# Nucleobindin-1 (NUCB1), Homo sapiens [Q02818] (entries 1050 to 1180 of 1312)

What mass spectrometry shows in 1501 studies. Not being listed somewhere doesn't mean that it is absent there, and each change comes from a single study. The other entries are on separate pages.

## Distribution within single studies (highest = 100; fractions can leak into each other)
- SNU-387 cells 100, SNU-182 cells 69, HLE cells 58, HepG2 cells 51, down to PLC/PRF/5 cells 9
- SK-MEL-147 cells 100, MCF7 cells 63, BLM cells 59, SK-MEL-2 cells 47, down to Jurkat cells 2
- HPAC cells 100, SW1990 cells 80, AsPC-1 cells 69, Panc 10.05 cells 54, down to MIA PaCa-2 cells 42
- A549 cells 100, HepG2 cells 63, GAMG cells 55, K562 cells 23, down to Jurkat cells 1
- NCI-H1975 cells culture medium 100, NCI-H1437 cells culture medium 28, NCI-H23 cells culture medium 18
- GIN28 cells 100, astrocytes 64, GIN8 cells 22
- pancreatic stellate cells 100, PANC-1 and stellate cell co-culture 62, PANC-1 cells 44
- CaOV3 cells 100, JHOC-5 cells 84, OVSAHO cells 82, SK-OV-3 cells 79, down to KURAMOCHI cells 27
- fractions of neural stem cells: cytosol 100, whole 93, nucleus 39
- fractions of HEK293T cells: REEP5-positive ER membrane vesicles 100, microsomes 71, whole 17
- fractions of HEK293T cells: microsomes 100, SEC61b-positive ER membrane vesicles 88, whole 34
- fractions of MDA-MB-231 cells: motile vesicles 100, large extracellular vesicles 88, blebbisomes 47, small extracellular vesicles 19

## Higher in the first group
- 6 Gy irradiation (48 h) vs untreated, in PBRM1 knockout cells — human 1BR3-hTERT immortalized fibroblasts — 1.4x (n=2)
- BRAF-inhibitor-resistant A375R vs parental A375, both DMSO-treated — BRAF-inhibitor-resistant human A375R melanoma cells selected with PLX4032 vs human A375 melanoma cells — 1.6x (n=4)
- NS1 G184R vs NS1 G184 virus (F103/M106 background) — human A549 cells — 1.7x (n=6)
- NS1 G184R vs NS1 G184 virus (dsRNA-binding mutant, F103/M106 background) — human A549 cells — 3.6x (n=6)
- doxycycline-induced EWSR1-FLI1 knockdown vs untreated — human A673 Ewing sarcoma cells with doxycycline-inducible EWSR1-FLI1 shRNA — 2x (n=3)
- term vs second trimester gestation — extracellular vesicles isolated from human amniotic fluid — 4.3x (n=6)
- 24 h after induction vs uninduced, both DMSO vehicle — chromatin fraction of human BLaER1 cells — 1.6x (n=3)
- ML-792 (SUMOi) vs DMSO, 24 h after induction — chromatin fraction of human BLaER1 cells — 1.9x (n=3)
- bacterial infection vs viral infection — blood plasma of children, depleted of 12 abundant proteins — 2.4x (n=38)
- gastric carcinoma after surgery vs healthy controls — low molecular weight protein fraction of human serum — 4.1x (n=13)
- microsatellite stable colorectal cancer vs healthy colon — newly synthesized secreted proteins in culture medium of patient-derived colon organoids — 5.9x (n=3)
- L37AY40A mutant anastellin (30 µM, 24 h) vs untreated — conditioned basal media from primary human coronary artery smooth muscle cells — 2x (n=3)
- Torin plus ATR inhibitor vs Torin alone — cultured human cells (FamC set) — 1.5x (n=4)
- TXNIP knockout vs non-targeting control — serum-free conditioned medium (secretome) of human DLD1 colorectal cancer cells — 1.7x (n=3)
- active eosinophilic esophagitis vs controls without active disease — esophageal biopsies from people — 1.8x (n=15)
- neoplastic parenchyma vs histologically healthy acinar parenchyma — microdissected parenchymal regions of pancreas from pancreatic ductal adenocarcinoma patients — 2.3x (n=9)
- differentiated glioma cells vs glioma stem-like cells — conditioned medium of patient-derived human glioblastoma cell lines MGG4, MGG6 and MGG8 — 9.3x (n=3)
- 5 µM FRB44 vs untreated — patient-derived GNS166 glioma stem cells cultured as adherent neural stem cell cultures — 1.5x (n=4)
- 5 µM FRB56 vs untreated — patient-derived GNS166 glioma stem cells cultured as adherent neural stem cell cultures — 1.6x (n=4)
- CSC-enriched spheroids in serum-free 3D culture vs adherent parental cells in serum-containing medium — human HCT116 colorectal cancer cells — 1.8x (n=3)
- E326K GCase overexpression vs empty vector — human Flp-In T-REx HEK293 cells inducibly expressing V5-FLAG-tagged GCase or empty vector — 1.9x (n=2)
- alternative oxidase expression vs none, in COX6B1 knockout cells — human HEK293 cells — 2.1x (n=3, technical repeats)
- AOX expression in COX6B1 knockout vs COX6B1 knockout — human HEK293 cells — 1.7x (n=3)
- day 12 of hepatogenic differentiation vs day 0 undifferentiated — human induced pluripotent stem cells undergoing hepatogenic differentiation — 2.2x (n=4)
- day 12 of HC3X differentiation vs day 0 undifferentiated — human induced pluripotent stem cells undergoing hepatogenic differentiation — 2x (n=4)
- day 20 of HC3X differentiation vs day 0 undifferentiated — human induced pluripotent stem cells undergoing hepatogenic differentiation — 2x (n=4)
- venetoclax-azacitidine resistant subline vs parental — human HL-60 acute myeloid leukemia cells — 1.9x (n=4)
- sodium butyrate (0.5 mM, 5 days) vs undifferentiated — human HL-60 clone 15 cells — 2x (n=4)
- sodium butyrate plus IL-5 (5 days) vs undifferentiated — human HL-60 clone 15 cells — 2.2x (n=4)
- RSL3 vs vehicle (DMSO) — human HT-1080 fibrosarcoma cells — 1.4x (n=3)
- day 1 vs day 0 of neuronal differentiation — H9 human embryonic stem cells differentiating into induced neurons by NGN2 induction — 1.8x (n=2)
- day 2 vs day 0 of neuronal differentiation — H9 human embryonic stem cells differentiating into induced neurons by NGN2 induction — 1.7x (n=2)
- day 4 vs day 0 of neuronal differentiation — H9 human embryonic stem cells differentiating into induced neurons by NGN2 induction — 1.7x (n=2)
- day 6 vs day 0 of neuronal differentiation — H9 human embryonic stem cells differentiating into induced neurons by NGN2 induction — 2.2x (n=2); this study has 3 more such comparisons
- day 7 of neuronal induction vs undifferentiated iPSCs — human iPSC-derived cells carrying doxycycline-inducible NGN2, cultured feeder-free — 1.6x (n=3)
- JC polyomavirus infection (day 14) vs mock infection — small extracellular vesicles from the supernatant of human iPSC-derived astrocytes — 1.5x (n=4)
- JC polyomavirus infection (day 21) vs mock infection — small extracellular vesicles from the supernatant of human iPSC-derived astrocytes — 1.8x (n=4)
- JC polyomavirus infection (day 28) vs mock infection — small extracellular vesicles from the supernatant of human iPSC-derived astrocytes — 2x (n=4)
- day 17 of differentiation vs day 0 — human induced pluripotent stem cells differentiated into keratinocytes in culture — 2.5x (n=5)
- day 4 of differentiation vs day 0 iPSCs — human Ff-I01 iPSCs differentiated into hepatocyte-like cells in 2D culture — 1.5x (n=2)
- day 7 of differentiation vs day 0 iPSCs — human Ff-I01 iPSCs differentiated into hepatocyte-like cells in 2D culture — 2x (n=3)
- day 9 of differentiation vs day 0 iPSCs — human Ff-I01 iPSCs differentiated into hepatocyte-like cells in 2D culture — 1.9x (n=3)
- day 11 of differentiation vs day 0 iPSCs — human Ff-I01 iPSCs differentiated into hepatocyte-like cells in 2D culture — 2.5x (n=3); this study has 3 more such comparisons
- basal-out suspension culture vs Matrigel culture, both in differentiation medium for 6 days — human jejunal enteroids derived from adult stem cells — 1.6x (n=4)
- apical-out suspension culture vs Matrigel culture, both in differentiation medium for 6 days — human jejunal enteroids derived from adult stem cells — 1.7x (n=4)
- heat shock (1 h recovery) vs mock shock — NP-40-soluble proteins of human K562 cells — 1.5x (n=3)
- heat shock (2 h recovery) vs mock shock — NP-40-soluble proteins of human K562 cells — 1.5x (n=3)
- CDS2 knockout vs control sgRNA — human K562 leukemia cells — 2.2x (n=4)
- TGF-β1 (24 h) vs untreated — culture medium of human kidney PDGFRβ+ mesenchymal cells — 1.6x (n=3)
- TGF-β1 (48 h) vs untreated — culture medium of human kidney PDGFRβ+ mesenchymal cells — 1.3x (n=3)
- TGF-β1 (72 h) vs untreated — culture medium of human kidney PDGFRβ+ mesenchymal cells — 1.4x (n=3)
- hepatocellular carcinoma vs intrahepatic cholangiocarcinoma on normal liver — fresh-frozen tumour tissue from patients with liver or bile duct cancers — 2.1x (n=6)
- hepatocellular carcinoma tumor vs adjacent non-tumorous liver — immune cell-depleted cell pellets (tumor, hepatocyte and stromal cells) from liver tissue of patients with hepatocellular carcinoma — 1.6x (n=29)
- day 15 of differentiation vs day 0, wild type — human LUHMES cells differentiated towards neurons in culture — 1.5x (n=3)
- CL1-5 cell line vs CL1-0 cell line — membrane proteins from human lung adenocarcinoma cell lines — 2.4x (n=3)
- M1 macrophages vs monocytes — monocyte-derived myeloid cells from healthy human blood donors vs monocytes from healthy human blood donors — 7x (n=3)
- M2 macrophages vs monocytes — monocyte-derived myeloid cells from healthy human blood donors vs monocytes from healthy human blood donors — 5x (n=3)
- TGF-β1 (10 days) vs untreated — human MCF10A cells — 2.1x (n=2)
- E14 (1 µM, 18 h) vs DMSO — human MM.1S multiple myeloma cells — 2.3x (n=4)
- IGF1 supplementation vs none, day 3 of differentiation — primary human myotubes differentiated in culture from skeletal muscle myoblasts in serum-free medium — 2.3x (n=4)
- IGF1 supplementation vs none, day 5 of differentiation — primary human myotubes differentiated in culture from skeletal muscle myoblasts in serum-free medium — 2.5x (n=4)
- IGF1 supplementation vs none, day 7 of differentiation — primary human myotubes differentiated in culture from skeletal muscle myoblasts in serum-free medium — 2.2x (n=4)
- IGF1 supplementation vs none, day 8 of differentiation — primary human myotubes differentiated in culture from skeletal muscle myoblasts in serum-free medium — 2.2x (n=4); this study has 4 more such comparisons
- TGFb1 (20 ng/ml, 5 h) vs untreated, both with SETDB1 knockdown — conditioned medium of immortalized Duchenne muscular dystrophy human myotubes — 1.5x (n=3)
- MEK inhibitor (72 h) vs DMSO — human high-grade serous ovarian cancer cells — 1.9x (n=3)
- acinar cell carcinoma vs normal — formalin-fixed paraffin-embedded pancreas tissue from people — 3.7x (n=9)
- pancreatoblastoma vs normal — formalin-fixed paraffin-embedded pancreas tissue from people — 3.6x (n=9)
- pancreatic ductal adenocarcinoma vs normal — formalin-fixed paraffin-embedded pancreas tissue from people — 5.8x (n=9)
- day 59 duct-like organoids vs day 13 pancreatic progenitors — pancreatic cells differentiated in vitro from human embryonic stem cell line HUES8 — 1.9x (n=3)
- doxycycline-induced EWSR1-FLI1 knockdown vs untreated — human POE Ewing sarcoma cells with doxycycline-inducible EWSR1-FLI1 shRNA — 1.9x (n=3)
- 6 months after non-surgical periodontal treatment vs before treatment — saliva of adults with stage III grade C periodontitis — 1.7x (n=10)
- 10 µM TBBPA vs DMSO (8 days) — in vitro differentiated human SGBS adipocytes — 1.6x (n=4)
- retinoic acid in 10% FBS for 6 days vs undifferentiated — human SH-SY5Y neuroblastoma cells — 1.9x (n=3)
- differentiation for 10 days vs undifferentiated, wild type — human SH-SY5Y neuroblastoma cells — 1.6x (n=3)
- primary ciliary dyskinesia vs cystic fibrosis before therapy — sputum of adults and adolescents — 2.2x (n=29)
- FB23-2 (8 µM, 24 h) vs DMSO — patient-derived SU-DIPGXIII diffuse midline glioma cells — 2.4x (n=3)
- PMA-differentiated M0 macrophages vs undifferentiated THP-1 monocytes — PMA-differentiated human THP-1 macrophages vs human THP-1 cells — 3.3x (n=3)
- prostratin vs untreated — human U1 promonocytic cells latently infected with HIV-1 — 1.9x (n=3)
- DON vs untreated — human U1 promonocytic cells latently infected with HIV-1 — 1.5x (n=3)
- DON plus prostratin vs untreated — human U1 promonocytic cells latently infected with HIV-1 — 1.6x (n=3)
- TBXT-inhibiting DARPin D4 vs control DARPin E3_5, both with non-targeting sgRNA — human UM-Chor1 chordoma cells expressing Cas9 — 2x (n=3)
- TBXT-inhibiting DARPin D4 vs control DARPin E3_5, both with IGFBP3 knockout — human UM-Chor1 chordoma cells expressing Cas9 — 1.6x (n=3)
- CKD stage 5 vs CKD stage 1 — urine of adult people — 2.3x (n=9)
- fibroid vs myometrium — uterine fibroid tissue from women undergoing surgery vs uterine myometrium tissue from women undergoing surgery for uterine fibroids — 1.4x (n=39)
- 1 nM R1881 for 28 h vs DMSO — human VCaP prostate cancer cells after 2 days in hormone-deprived medium — 1.7x (n=3)

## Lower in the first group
- actinomycin D + nutlin-3a vs untreated — human A549 lung carcinoma cells (lysate) — 4.9x (n=3)
- PR8 wild-type influenza A virus infection vs mock — human A549 cells — 1.6x (n=6)
- PR8 virus with NS1 F103/M106 infection vs mock — human A549 cells — 3x (n=6)
- 3D culture vs 2D adherent culture, control shGFP cells — human A673 Ewing sarcoma cells — 1.3x (n=3)
- HSL siRNA knockdown vs control GFP siRNA — conditioned medium of human adipocytes differentiated in culture from adipose-derived stem cells — 1.5x (n=8)
- inflammatory cytokines (TNF-alpha, IL-6, sIL-6R) vs untreated — culture medium of human articular cartilage explants — 2.3x (n=3, technical repeats)
- RS-35d (20 µM, 24 h) vs DMSO vehicle — human BxPC-3 pancreatic ductal adenocarcinoma cells — 8.9x (n=3)
- SARS-CoV-2 infection (24 h) vs mock — human Calu-3 cells — 1.3x (n=3)
- cysteine vs untreated — human cultured cells — 1.8x (n=3)
- DTT vs untreated — human dermal fibroblasts — 5.5x (n=3)
- DTT vs no DTT, both with PDGF — human dermal fibroblasts — 6x (n=3)
- P2 + P5 peptides vs untreated — secreted proteins in serum-free culture supernatant of primary human dermal fibroblasts — 2.2x (n=3)
- 100 µM vemurafenib vs DMSO control (1 h) — cultured human dermal microvascular endothelial cells from foreskin — 1.5x (n=3)
- rosiglitazone vs solvent control — adipocytes differentiated in culture from stromal vascular fraction cells of human subcutaneous adipose tissue — 1.6x (n=7)
- 3D bioreactor vs 2D plate culture, exomeres — conditioned medium of human DiFi colorectal cancer cells — 4.3x (n=3)
- 3D bioreactor vs 2D plate culture, supermeres — conditioned medium of human DiFi colorectal cancer cells — 9x (n=3)
- 1 uM niclosamide vs DMSO — human foreskin fibroblasts (HFF) — 11x (n=3, technical repeats)
- 10 uM niclosamide vs DMSO — human foreskin fibroblasts (HFF) — 4.1x (n=3, technical repeats)
- HSV-1 infection 36 h vs 0 h — human gingival fibroblasts cultured in vitro — 2x (n=3)
- HSV-1 infection 48 h vs 0 h — human gingival fibroblasts cultured in vitro — 1.7x (n=3)
- HSV-1 infection 72 h vs 0 h — human gingival fibroblasts cultured in vitro — 1.9x (n=3)
- V8 protease (24 h) vs vehicle control — culture medium of human HaCaT keratinocytes — 12x (n=5)
- MG132 vs untreated, in wild type — mitochondria isolated from human HEK293 cells — 1.6x (n=3)
- ATP5MG-tFT expression vs no fusion protein — human HEK293 Flp-In T-REx cells — 1.6x (n=4)
- ATP5MG-tFT vs ILE-Deg-tFT expression — human HEK293 Flp-In T-REx cells — 2.3x (n=4)
- BI03058451 (1 µM, 24 h) vs DMSO — human HEK293 cells — 1.6x (n=3)
- cycloheximide (100 µg/ml, 24 h) vs DMSO — human HEK293 cells — 1.8x (n=3)
- CC-885 (1 µM, 24 h) vs DMSO — human HEK293 cells — 1.7x (n=3)
- COX6B1 knockout vs wild type — human HEK293 cells — 2.6x (n=3)
- hypoxia (1% O2, 1 week) vs normoxia (21% O2) — human HEK293 wild-type cells — 2x (n=3)
- NDUFB3 knockout vs wild type — human HEK293T cells — 1.6x (n=3)
- MLN4924 vs DMSO in complete medium — human HEK293T cells — 1.7x (n=4)
- MLN4924 vs DMSO in cysteine-free medium — human HEK293T cells — 1.6x (n=4)